Oryza sativa OsJ_17136, Pyridoxal phosphate homeostasis protein

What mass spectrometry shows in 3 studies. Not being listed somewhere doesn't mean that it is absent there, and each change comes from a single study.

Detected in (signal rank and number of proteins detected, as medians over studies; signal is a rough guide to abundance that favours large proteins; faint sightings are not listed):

  cultured cells	no. 920 of 1900 (1 study)
  leaf	no. 2400 of 7700 (2 studies, 1800 to 3100)
  seed	no. 2200 of 6000 (1 study)